== ATP synthase subunit alpha, chloroplastic (atpA), Triticum aestivum [P12112] ==

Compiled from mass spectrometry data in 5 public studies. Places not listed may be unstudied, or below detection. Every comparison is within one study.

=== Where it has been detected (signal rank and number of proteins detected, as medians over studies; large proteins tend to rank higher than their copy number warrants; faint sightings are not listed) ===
root	no. 9 of 6100 (1 study)
leaf	no. 120 of 2100 (2 studies, 70 to 160)
aleurone	no. 240 of 810 (1 study)

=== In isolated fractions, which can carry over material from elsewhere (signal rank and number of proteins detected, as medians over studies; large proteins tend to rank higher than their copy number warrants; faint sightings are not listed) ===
leaf, chloroplasts	no. 2 of 550 (1 study)